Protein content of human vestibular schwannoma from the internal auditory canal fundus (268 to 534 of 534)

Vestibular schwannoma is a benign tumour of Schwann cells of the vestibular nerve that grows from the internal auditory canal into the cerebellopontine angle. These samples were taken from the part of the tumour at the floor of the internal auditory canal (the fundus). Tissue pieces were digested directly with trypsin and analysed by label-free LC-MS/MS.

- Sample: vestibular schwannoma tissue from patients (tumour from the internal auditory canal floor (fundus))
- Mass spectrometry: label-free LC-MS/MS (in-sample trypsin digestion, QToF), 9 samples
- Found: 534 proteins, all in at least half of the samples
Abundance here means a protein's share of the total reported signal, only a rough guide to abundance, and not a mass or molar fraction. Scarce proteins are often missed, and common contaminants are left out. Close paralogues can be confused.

268. CA2 – Carbonic anhydrase 2 [P00918]: 700 ppm
269. HINT1 – Adenosine 5'-monophosphoramidase HINT1 [P49773]: 700 ppm, detected in 8 of 9
270. CAPG – Macrophage-capping protein [P40121]: 700 ppm, detected in 6 of 9
271. NES – Nestin [P48681]: 700 ppm
272. FERMT2 – Fermitin family homolog 2 [Q96AC1]: 700 ppm, detected in 8 of 9
273. SH3BGRL – Adapter SH3BGRL [O75368]: 700 ppm
274. PFKM – ATP-dependent 6-phosphofructokinase, muscle type [P08237]: 690 ppm
275. CCT5 – T-complex protein 1 subunit epsilon [P48643]: 690 ppm, detected in 7 of 9
276. PRKAR1A – cAMP-dependent protein kinase type I-alpha regulatory subunit [P10644]: 670 ppm
277. CLU – Clusterin [P10909]: 660 ppm
278. HK1 – Hexokinase-1 [P19367]: 660 ppm, detected in 8 of 9
279. RPL13 – Large ribosomal subunit protein eL13 [P26373]: 660 ppm, detected in 7 of 9
280. HNRNPM – Heterogeneous nuclear ribonucleoprotein M [P52272]: 650 ppm, detected in 8 of 9
281. RACK1 – Small ribosomal subunit protein RACK1 [P63244]: 650 ppm
282. ITIH4 – Inter-alpha-trypsin inhibitor heavy chain H4 [Q14624]: 650 ppm, detected in 7 of 9
283. FLOT1 – Flotillin-1 [O75955]: 640 ppm, detected in 6 of 9
284. ATP5PD – ATP synthase peripheral stalk subunit d, mitochondrial [O75947]: 640 ppm, detected in 5 of 9
285. CHL1 – Neural cell adhesion molecule L1-like protein [O00533]: 640 ppm, detected in 8 of 9
286. CTNNB1 – Catenin beta-1 [P35222]: 640 ppm
287. RAN – GTP-binding nuclear protein Ran [P62826]: 630 ppm, detected in 8 of 9
288. RRAS – Ras-related protein R-Ras [P10301]: 630 ppm, detected in 8 of 9
289. NPEPPS – Puromycin-sensitive aminopeptidase [P55786]: 630 ppm, detected in 7 of 9
290. CDC42 – Cell division control protein 42 homolog [P60953]: 630 ppm, detected in 7 of 9
291. EEF1G – Elongation factor 1-gamma [P26641]: 630 ppm
292. MAPK1 – Mitogen-activated protein kinase 1 [P28482]: 620 ppm, detected in 5 of 9
293. DHX9 – ATP-dependent RNA helicase A [Q08211]: 620 ppm, detected in 8 of 9
294. ESD – S-formylglutathione hydrolase [P10768]: 620 ppm, detected in 8 of 9
295. HSPA9 – Stress-70 protein, mitochondrial [P38646]: 620 ppm
296. VAPA – Vesicle-associated membrane protein-associated protein A [Q9P0L0]: 610 ppm, detected in 7 of 9
297. GRHPR – Glyoxylate reductase/hydroxypyruvate reductase [Q9UBQ7]: 610 ppm, detected in 7 of 9
298. XRCC5 – X-ray repair cross-complementing protein 5 [P13010]: 610 ppm
299. MSN – Moesin [P26038]: 610 ppm, detected in 6 of 9
300. RPS7 – Small ribosomal subunit protein eS7 [P62081]: 610 ppm
301. ALDH6A1 – Methylmalonate-semialdehyde/malonate-semialdehyde dehydrogenase [acylating], mitochondrial [Q02252]: 600 ppm, detected in 7 of 9
302. ALDH7A1 – Alpha-aminoadipic semialdehyde dehydrogenase [P49419]: 600 ppm, detected in 8 of 9
303. STOM – Stomatin [P27105]: 600 ppm, detected in 7 of 9
304. C1QC – Complement C1q subcomponent subunit C [P02747]: 600 ppm
305. GSTO1 – Glutathione S-transferase omega-1 [P78417]: 590 ppm, detected in 5 of 9
306. CFH – Complement factor H [P08603]: 590 ppm, detected in 6 of 9
307. RAB6A/RAB6B – Ras-related protein Rab-6A [P20340]: 590 ppm, detected in 6 of 9
308. BANF1 – Barrier-to-autointegration factor [O75531]: 590 ppm
309. TUFM – Elongation factor Tu, mitochondrial [P49411]: 590 ppm
310. RPL10A – Large ribosomal subunit protein uL1 [P62906]: 580 ppm
311. TMEM43 – Transmembrane protein 43 [Q9BTV4]: 580 ppm, detected in 8 of 9
312. CCT4 – T-complex protein 1 subunit delta [P50991]: 570 ppm
313. SERPINB6 – Serpin B6 [P35237]: 570 ppm, detected in 8 of 9
314. TKT – Transketolase [P29401]: 570 ppm
315. RPS3 – Small ribosomal subunit protein uS3 [P23396]: 560 ppm, detected in 7 of 9
316. ILF2 – Interleukin enhancer-binding factor 2 [Q12905]: 560 ppm
317. RPS16 – Small ribosomal subunit protein uS9 [P62249]: 560 ppm, detected in 6 of 9
318. MT-CO2 – Cytochrome c oxidase subunit 2 [P00403]: 560 ppm, detected in 6 of 9
319. UTRN – Utrophin [P46939]: 550 ppm
320. RAB14 – Ras-related protein Rab-14 [P61106]: 550 ppm, detected in 7 of 9
321. TUBB4A – Tubulin beta-4A chain [P04350]: 550 ppm, detected in 8 of 9
322. PCYOX1 – Prenylcysteine oxidase 1 [Q9UHG3]: 540 ppm
323. TUBB2B – Tubulin beta-2B chain [Q9BVA1]: 540 ppm, detected in 5 of 9
324. UQCRC2 – Cytochrome b-c1 complex subunit 2, mitochondrial [P22695]: 540 ppm, detected in 8 of 9
325. SLC25A3 – Solute carrier family 25 member 3 [Q00325]: 540 ppm, detected in 8 of 9
326. APOA2 – Apolipoprotein A-II [P02652]: 540 ppm, detected in 7 of 9
327. CCT6A – T-complex protein 1 subunit zeta [P40227]: 530 ppm
328. CAPNS1 – Calpain small subunit 1 [P04632]: 530 ppm, detected in 8 of 9
329. RSU1 – Ras suppressor protein 1 [Q15404]: 530 ppm
330. ACTR3 – Actin-related protein 3 [P61158]: 530 ppm, detected in 6 of 9
331. RPL24 – Large ribosomal subunit protein eL24 [P83731]: 530 ppm, detected in 6 of 9
332. ACO1 – Cytoplasmic aconitate hydratase [P21399]: 530 ppm, detected in 7 of 9
333. EHD4 – EH domain-containing protein 4 [Q9H223]: 510 ppm, detected in 7 of 9
334. IQGAP1 – Ras GTPase-activating-like protein IQGAP1 [P46940]: 510 ppm
335. PARP1 – Poly [ADP-ribose] polymerase 1 [P09874]: 510 ppm, detected in 7 of 9
336. HSD17B10 – 3-hydroxyacyl-CoA dehydrogenase type-2 [Q99714]: 510 ppm
337. ATP5PB – ATP synthase peripheral stalk subunit b, mitochondrial [P24539]: 510 ppm, detected in 6 of 9
338. RPS24 – Small ribosomal subunit protein eS24 [P62847]: 510 ppm, detected in 6 of 9
339. CRYZ – Quinone oxidoreductase [Q08257]: 500 ppm, detected in 7 of 9
340. EEF1D – Elongation factor 1-delta [P29692]: 500 ppm, detected in 5 of 9
341. TNS3 – Tensin-3 [Q68CZ2]: 500 ppm, detected in 7 of 9
342. ADAM10 – Disintegrin and metalloproteinase domain-containing protein 10 [O14672]: 500 ppm
343. GC – Vitamin D-binding protein [P02774]: 500 ppm, detected in 6 of 9
344. ATP5F1C – ATP synthase F(1) complex subunit gamma, mitochondrial [P36542]: 500 ppm, detected in 7 of 9
345. ACO2 – Aconitate hydratase, mitochondrial [Q99798]: 500 ppm
346. MVP – Major vault protein [Q14764]: 490 ppm, detected in 8 of 9
347. ACLY – ATP-citrate synthase [P53396]: 490 ppm
348. ARHGDIA – Rho GDP-dissociation inhibitor 1 [P52565]: 490 ppm
349. RPSA/RPSA2 – Small ribosomal subunit protein uS2 [P08865]: 490 ppm, detected in 8 of 9
350. ALDH2 – Aldehyde dehydrogenase, mitochondrial [P05091]: 490 ppm, detected in 7 of 9
351. ACADVL – Very long-chain specific acyl-CoA dehydrogenase, mitochondrial [P49748]: 490 ppm, detected in 8 of 9
352. PLIN3 – Perilipin-3 [O60664]: 480 ppm, detected in 7 of 9
353. HNRNPA3 – Heterogeneous nuclear ribonucleoprotein A3 [P51991]: 480 ppm, detected in 8 of 9
354. MARCKS – Myristoylated alanine-rich C-kinase substrate [P29966]: 480 ppm
355. SCRN1 – Secernin-1 [Q12765]: 480 ppm, detected in 6 of 9
356. PLG – Plasminogen [P00747]: 480 ppm, detected in 8 of 9
357. YWHAG – 14-3-3 protein gamma [P61981]: 480 ppm, detected in 5 of 9
358. RPN2 – Dolichyl-diphosphooligosaccharide--protein glycosyltransferase subunit 2 [P04844]: 480 ppm
359. COX5A – Cytochrome c oxidase subunit 5A, mitochondrial [P20674]: 470 ppm, detected in 7 of 9
360. FSCN1 – Fascin [Q16658]: 460 ppm, detected in 6 of 9
361. HNRNPH3 – Heterogeneous nuclear ribonucleoprotein H3 [P31942]: 460 ppm, detected in 7 of 9
362. XRCC6 – X-ray repair cross-complementing protein 6 [P12956]: 460 ppm
363. CAND1 – Cullin-associated NEDD8-dissociated protein 1 [Q86VP6]: 460 ppm
364. ASPA – Aspartoacylase [P45381]: 460 ppm, detected in 7 of 9
365. LMNA – Prelamin-A/C [P02545]: 460 ppm, detected in 8 of 9
366. CKB – Creatine kinase B-type [P12277]: 460 ppm
367. A1BG – Alpha-1B-glycoprotein [P04217]: 460 ppm, detected in 6 of 9
368. NIBAN2 – Protein Niban 2 [Q96TA1]: 450 ppm, detected in 8 of 9
369. NPM1 – Nucleophosmin [P06748]: 450 ppm, detected in 7 of 9
370. RPL7 – Large ribosomal subunit protein uL30 [P18124]: 450 ppm, detected in 6 of 9
371. EEF1B2 – Elongation factor 1-beta [P24534]: 440 ppm, detected in 7 of 9
372. S100A6 – Protein S100-A6 [P06703]: 440 ppm, detected in 5 of 9
373. RAC1 – Ras-related C3 botulinum toxin substrate 1 [P63000]: 440 ppm, detected in 5 of 9
374. SORBS1 – Sorbin and SH3 domain-containing protein 1 [Q9BX66]: 440 ppm, detected in 7 of 9
375. FLOT2 – Flotillin-2 [Q14254]: 440 ppm, detected in 8 of 9
376. APOB – Apolipoprotein B-100 [P04114]: 440 ppm, detected in 8 of 9
377. PON2 – Serum paraoxonase/arylesterase 2 [Q15165]: 440 ppm, detected in 7 of 9
378. DCN – Decorin [P07585]: 440 ppm
379. TMED10 – Transmembrane emp24 domain-containing protein 10 [P49755]: 430 ppm, detected in 5 of 9
380. GLUD1 – Glutamate dehydrogenase 1, mitochondrial [P00367]: 430 ppm, detected in 8 of 9
381. SOD2 – Superoxide dismutase [Mn], mitochondrial [P04179]: 430 ppm, detected in 6 of 9
382. CRIP2 – Cysteine-rich protein 2 [P52943]: 430 ppm, detected in 8 of 9
383. DDX39B/DDX39A – Spliceosome RNA helicase DDX39B [Q13838]: 420 ppm, detected in 7 of 9
384. HNRNPA1/HNRNPA1L3 – Heterogeneous nuclear ribonucleoprotein A1 [P09651]: 420 ppm, detected in 7 of 9
385. CAPN2 – Calpain-2 catalytic subunit [P17655]: 420 ppm, detected in 6 of 9
386. IDH1 – Isocitrate dehydrogenase [NADP] cytoplasmic [O75874]: 420 ppm, detected in 8 of 9
387. RPS15 – Small ribosomal subunit protein uS19 [P62841]: 420 ppm, detected in 8 of 9
388. HADH – Hydroxyacyl-coenzyme A dehydrogenase, mitochondrial [Q16836]: 410 ppm, detected in 8 of 9
389. SOD3 – Extracellular superoxide dismutase [Cu-Zn] [P08294]: 410 ppm, detected in 8 of 9
390. CTNND1 – Catenin delta-1 [O60716]: 410 ppm, detected in 6 of 9
391. DCTN1 – Dynactin subunit 1 [Q14203]: 410 ppm, detected in 8 of 9
392. USP5 – Ubiquitin carboxyl-terminal hydrolase 5 [P45974]: 410 ppm, detected in 8 of 9
393. POSTN – Periostin [Q15063]: 410 ppm, detected in 7 of 9
394. RPS3A – Small ribosomal subunit protein eS1 [P61247]: 410 ppm, detected in 6 of 9
395. SEPTIN11 – Septin-11 [Q9NVA2]: 400 ppm, detected in 8 of 9
396. RPL27 – Large ribosomal subunit protein eL27 [P61353]: 400 ppm, detected in 6 of 9
397. ARPC4 – Actin-related protein 2/3 complex subunit 4 [P59998]: 400 ppm, detected in 6 of 9
398. TXNDC5 – Thioredoxin domain-containing protein 5 [Q8NBS9]: 390 ppm, detected in 7 of 9
399. GNA11/GNA14 – Guanine nucleotide-binding protein subunit alpha-11 [P29992]: 390 ppm, detected in 8 of 9
400. AKR7A2 – Aflatoxin B1 aldehyde reductase member 2 [O43488]: 390 ppm, detected in 6 of 9
401. ESYT1 – Extended synaptotagmin-1 [Q9BSJ8]: 390 ppm
402. PAFAH1B2 – Platelet-activating factor acetylhydrolase IB subunit alpha2 [P68402]: 390 ppm, detected in 7 of 9
403. ETFA – Electron transfer flavoprotein subunit alpha, mitochondrial [P13804]: 390 ppm, detected in 8 of 9
404. HMGA1 – High mobility group protein HMG-I/HMG-Y [P17096]: 390 ppm, detected in 8 of 9
405. LCP1 – Plastin-2 [P13796]: 390 ppm, detected in 8 of 9
406. MATR3 – Matrin-3 [P43243]: 380 ppm
407. UBE2L3/UBE2L5 – Ubiquitin-conjugating enzyme E2 L3 [P68036]: 380 ppm, detected in 5 of 9
408. OGDH – 2-oxoglutarate dehydrogenase complex component E1 [Q02218]: 380 ppm, detected in 7 of 9
409. PPP1R7 – Protein phosphatase 1 regulatory subunit 7 [Q15435]: 380 ppm, detected in 8 of 9
410. MFGE8 – Lactadherin [Q08431]: 380 ppm, detected in 7 of 9
411. PSME2 – Proteasome activator complex subunit 2 [Q9UL46]: 380 ppm, detected in 7 of 9
412. RPL14 – Large ribosomal subunit protein eL14 [P50914]: 370 ppm, detected in 8 of 9
413. ARL6IP5 – PRA1 family protein 3 [O75915]: 370 ppm, detected in 7 of 9
414. PARVA – Alpha-parvin [Q9NVD7]: 370 ppm, detected in 7 of 9
415. ITPR3 – Inositol 1,4,5-trisphosphate-gated calcium channel ITPR3 [Q14573]: 370 ppm, detected in 7 of 9
416. ITGB1 – Integrin beta-1 [P05556]: 370 ppm, detected in 5 of 9
417. HSD17B12 – Very-long-chain 3-oxoacyl-CoA reductase [Q53GQ0]: 370 ppm, detected in 7 of 9
418. EIF4H – Eukaryotic translation initiation factor 4H [Q15056]: 370 ppm, detected in 5 of 9
419. RPL15 – Large ribosomal subunit protein eL15 [P61313]: 370 ppm, detected in 8 of 9
420. PGRMC1 – Membrane-associated progesterone receptor component 1 [O00264]: 360 ppm, detected in 5 of 9
421. THY1 – Thy-1 membrane glycoprotein [P04216]: 360 ppm, detected in 5 of 9
422. NIBAN1 – Protein Niban 1 [Q9BZQ8]: 360 ppm, detected in 7 of 9
423. ECH1 – Delta(3,5)-Delta(2,4)-dienoyl-CoA isomerase, mitochondrial [Q13011]: 360 ppm, detected in 8 of 9
424. SFPQ – Splicing factor, proline- and glutamine-rich [P23246]: 360 ppm, detected in 8 of 9
425. HSPA4 – Heat shock 70 kDa protein 4 [P34932]: 360 ppm, detected in 7 of 9
426. LRP1 – Prolow-density lipoprotein receptor-related protein 1 [Q07954]: 350 ppm, detected in 7 of 9
427. TUBB3 – Tubulin beta-3 chain [Q13509]: 350 ppm
428. GNB1 – Guanine nucleotide-binding protein G(I)/G(S)/G(T) subunit beta-1 [P62873]: 340 ppm, detected in 5 of 9
429. ITIH5 – Inter-alpha-trypsin inhibitor heavy chain H5 [Q86UX2]: 340 ppm, detected in 6 of 9
430. UBE2N – Ubiquitin-conjugating enzyme E2 N [P61088]: 340 ppm, detected in 6 of 9
431. NCL – Nucleolin [P19338]: 340 ppm, detected in 7 of 9
432. HIBADH – 3-hydroxyisobutyrate dehydrogenase, mitochondrial [P31937]: 340 ppm, detected in 8 of 9
433. SDHA – Succinate dehydrogenase [ubiquinone] flavoprotein subunit, mitochondrial [P31040]: 340 ppm, detected in 6 of 9
434. CAVIN1 – Caveolae-associated protein 1 [Q6NZI2]: 340 ppm, detected in 7 of 9
435. CLIC1 – Chloride intracellular channel protein 1 [O00299]: 340 ppm, detected in 6 of 9
436. RPL9 – Large ribosomal subunit protein uL6 [P32969]: 330 ppm, detected in 7 of 9
437. PLS3 – Plastin-3 [P13797]: 330 ppm, detected in 5 of 9
438. ECHS1 – Enoyl-CoA hydratase, mitochondrial [P30084]: 330 ppm, detected in 5 of 9
439. FASN – Fatty acid synthase [P49327]: 330 ppm
440. CYB5R2 – NADH-cytochrome b5 reductase 2 [Q6BCY4]: 330 ppm, detected in 8 of 9
441. AGT – Angiotensinogen [P01019]: 320 ppm, detected in 8 of 9
442. IGHM – Immunoglobulin heavy constant mu [P01871]: 320 ppm, detected in 8 of 9
443. NAP1L1 – Nucleosome assembly protein 1-like 1 [P55209]: 320 ppm, detected in 6 of 9
444. ECHDC1 – Ethylmalonyl-CoA decarboxylase [Q9NTX5]: 320 ppm, detected in 6 of 9
445. CSPG4 – Chondroitin sulfate proteoglycan 4 [Q6UVK1]: 320 ppm, detected in 6 of 9
446. SLC25A11 – Mitochondrial 2-oxoglutarate/malate carrier protein [Q02978]: 320 ppm
447. PRKAR2A – cAMP-dependent protein kinase type II-alpha regulatory subunit [P13861]: 320 ppm, detected in 6 of 9
448. LASP1 – LIM and SH3 domain protein 1 [Q14847]: 320 ppm, detected in 5 of 9
449. GATD3 – Glutamine amidotransferase-like class 1 domain-containing protein 3, mitochondrial [P0DPI2]: 310 ppm, detected in 5 of 9
450. NONO – Non-POU domain-containing octamer-binding protein [Q15233]: 310 ppm, detected in 8 of 9
451. ALCAM – CD166 antigen [Q13740]: 310 ppm, detected in 6 of 9
452. DDAH2 – Putative hydrolase DDAH2 [O95865]: 310 ppm, detected in 6 of 9
453. PYGL – Glycogen phosphorylase, liver form [P06737]: 310 ppm, detected in 8 of 9
454. DCTN2 – Dynactin subunit 2 [Q13561]: 310 ppm, detected in 6 of 9
455. CNTN1 – Contactin-1 [Q12860]: 300 ppm, detected in 6 of 9
456. SPTB – Spectrin beta chain, erythrocytic [P11277]: 300 ppm, detected in 7 of 9
457. SLC25A4 – ADP/ATP translocase 1 [P12235]: 300 ppm, detected in 7 of 9
458. ERLIN2 – Erlin-2 [O94905]: 300 ppm, detected in 7 of 9
459. SQOR – Sulfide:quinone oxidoreductase, mitochondrial [Q9Y6N5]: 300 ppm, detected in 7 of 9
460. RPL17 – Large ribosomal subunit protein uL22 [P18621]: 290 ppm, detected in 7 of 9
461. RAB31 – Ras-related protein Rab-31 [Q13636]: 290 ppm, detected in 5 of 9
462. DDOST – Dolichyl-diphosphooligosaccharide--protein glycosyltransferase 48 kDa subunit [P39656]: 290 ppm, detected in 5 of 9
463. CAB39L – Calcium-binding protein 39-like [Q9H9S4]: 290 ppm, detected in 5 of 9
464. ACTR2 – Actin-related protein 2 [P61160]: 280 ppm, detected in 5 of 9
465. RPS10 – Small ribosomal subunit protein eS10 [P46783]: 280 ppm, detected in 7 of 9
466. GSTK1 – Glutathione S-transferase kappa 1 [Q9Y2Q3]: 280 ppm, detected in 6 of 9
467. PSMD11 – 26S proteasome non-ATPase regulatory subunit 11 [O00231]: 280 ppm, detected in 6 of 9
468. RPL12 – Large ribosomal subunit protein uL11 [P30050]: 280 ppm, detected in 5 of 9
469. SPTA1 – Spectrin alpha chain, erythrocytic 1 [P02549]: 280 ppm, detected in 5 of 9
470. EIF2S1 – Eukaryotic translation initiation factor 2 subunit 1 [P05198]: 280 ppm, detected in 6 of 9
471. GBP1 – Guanylate-binding protein 1 [P32455]: 270 ppm, detected in 6 of 9
472. RPS2 – Small ribosomal subunit protein uS5 [P15880]: 270 ppm, detected in 6 of 9
473. PRKDC – DNA-dependent protein kinase catalytic subunit [P78527]: 270 ppm, detected in 8 of 9
474. UFM1 – Ubiquitin-fold modifier 1 [P61960]: 270 ppm, detected in 6 of 9
475. PAK2/PAK3 – Serine/threonine-protein kinase PAK 2 [Q13177]: 270 ppm, detected in 6 of 9
476. TYMP – Thymidine phosphorylase [P19971]: 260 ppm, detected in 5 of 9
477. APOA4 – Apolipoprotein A-IV [P06727]: 260 ppm, detected in 5 of 9
478. ANK1 – Ankyrin-1 [P16157]: 260 ppm, detected in 7 of 9
479. RAP1GDS1 – Rap1 GTPase-GDP dissociation stimulator 1 [P52306]: 260 ppm, detected in 5 of 9
480. SNX3 – Sorting nexin-3 [O60493]: 250 ppm, detected in 5 of 9
481. TGM2 – Protein-glutamine gamma-glutamyltransferase 2 [P21980]: 250 ppm, detected in 5 of 9
482. ATP5MG – ATP synthase F(0) complex subunit g, mitochondrial [O75964]: 250 ppm, detected in 6 of 9
483. TNC – Tenascin [P24821]: 250 ppm, detected in 7 of 9
484. TAGLN – Transgelin [Q01995]: 250 ppm, detected in 8 of 9
485. PSMD1 – 26S proteasome non-ATPase regulatory subunit 1 [Q99460]: 250 ppm, detected in 5 of 9
486. ATIC – Bifunctional purine biosynthesis protein ATIC [P31939]: 240 ppm, detected in 6 of 9
487. ATP6V1A – V-type proton ATPase catalytic subunit A [P38606]: 240 ppm, detected in 6 of 9
488. BIN1 – Myc box-dependent-interacting protein 1 [O00499]: 240 ppm, detected in 6 of 9
489. EHD2 – EH domain-containing protein 2 [Q9NZN4]: 240 ppm, detected in 8 of 9
490. PNP – Purine nucleoside phosphorylase [P00491]: 240 ppm, detected in 6 of 9
491. PDCD6IP – Programmed cell death 6-interacting protein [Q8WUM4]: 230 ppm, detected in 6 of 9
492. COX4I1 – Cytochrome c oxidase subunit 4 isoform 1, mitochondrial [P13073]: 230 ppm, detected in 5 of 9
493. ILF3 – Interleukin enhancer-binding factor 3 [Q12906]: 230 ppm, detected in 6 of 9
494. ACTR1A – Alpha-centractin [P61163]: 230 ppm, detected in 6 of 9
495. IDH2 – Isocitrate dehydrogenase [NADP], mitochondrial [P48735]: 220 ppm, detected in 5 of 9
496. COPB1 – Coatomer subunit beta [P53618]: 220 ppm, detected in 5 of 9
497. LTA4H – Leukotriene A-4 hydrolase [P09960]: 220 ppm, detected in 5 of 9
498. FBL – rRNA 2'-O-methyltransferase fibrillarin [P22087]: 210 ppm, detected in 5 of 9
499. HSPA2 – Heat shock-related 70 kDa protein 2 [P54652]: 210 ppm, detected in 5 of 9
500. FH – Fumarate hydratase, mitochondrial [P07954]: 210 ppm
501. ITGAV – Integrin alpha-V [P06756]: 210 ppm, detected in 5 of 9
502. VPS35 – Vacuolar protein sorting-associated protein 35 [Q96QK1]: 210 ppm, detected in 7 of 9
503. TARDBP – TAR DNA-binding protein 43 [Q13148]: 210 ppm, detected in 6 of 9
504. EMILIN1 – EMILIN-1 [Q9Y6C2]: 210 ppm, detected in 7 of 9
505. VWF – von Willebrand factor [P04275]: 210 ppm, detected in 6 of 9
506. GNAQ – Guanine nucleotide-binding protein G(q) subunit alpha [P50148]: 210 ppm, detected in 6 of 9
507. COMT – Catechol O-methyltransferase [P21964]: 200 ppm, detected in 5 of 9
508. NEFH – Neurofilament heavy polypeptide [P12036]: 200 ppm, detected in 5 of 9
509. ENO2 – Gamma-enolase [P09104]: 200 ppm, detected in 5 of 9
510. CKAP4 – Cytoskeleton-associated protein 4 [Q07065]: 200 ppm, detected in 8 of 9
511. MYOF – Myoferlin [Q9NZM1]: 190 ppm, detected in 5 of 9
512. QDPR – Dihydropteridine reductase [P09417]: 190 ppm, detected in 5 of 9
513. ATP1B1 – Sodium/potassium-transporting ATPase subunit beta-1 [P05026]: 180 ppm, detected in 5 of 9
514. SERPINE2 – Glia-derived nexin [P07093]: 180 ppm, detected in 5 of 9
515. SNTB2 – Beta-2-syntrophin [Q13425]: 180 ppm, detected in 5 of 9
516. YWHAQ – 14-3-3 protein theta [P27348]: 180 ppm, detected in 5 of 9
517. SORBS3 – Vinexin [O60504]: 170 ppm, detected in 5 of 9
518. CFB – Complement factor B [P00751]: 160 ppm, detected in 8 of 9
519. MGLL – Monoglyceride lipase [Q99685]: 160 ppm, detected in 5 of 9
520. CCT7 – T-complex protein 1 subunit eta [Q99832]: 160 ppm, detected in 5 of 9
521. OXSR1 – Serine/threonine-protein kinase OSR1 [O95747]: 160 ppm, detected in 5 of 9
522. SERPINF1 – Pigment epithelium-derived factor [P36955]: 160 ppm, detected in 5 of 9
523. ENDOD1 – Endonuclease domain-containing 1 protein [O94919]: 150 ppm, detected in 5 of 9
524. COL1A2 – Collagen alpha-2(I) chain [P08123]: 150 ppm, detected in 7 of 9
525. IAH1 – Isoamyl acetate-hydrolyzing esterase 1 homolog [Q2TAA2]: 150 ppm, detected in 6 of 9
526. RAB2A – Ras-related protein Rab-2A [P61019]: 140 ppm, detected in 6 of 9
527. PGM2 – Phosphopentomutase [Q96G03]: 130 ppm, detected in 5 of 9
528. MOGS – Mannosyl-oligosaccharide glucosidase [Q13724]: 130 ppm, detected in 6 of 9
529. SF1 – Splicing factor 1 [Q15637]: 130 ppm, detected in 5 of 9
530. SERPINF2 – Alpha-2-antiplasmin [P08697]: 130 ppm, detected in 5 of 9
531. SEC31A – Protein transport protein Sec31A [O94979]: 120 ppm, detected in 5 of 9
532. NGFR – Tumor necrosis factor receptor superfamily member 16 [P08138]: 81 ppm, detected in 5 of 9
533. INA – Alpha-internexin [Q16352]: 52 ppm, detected in 7 of 9
534. MYH11 – Myosin-11 [P35749]: 47 ppm, detected in 5 of 9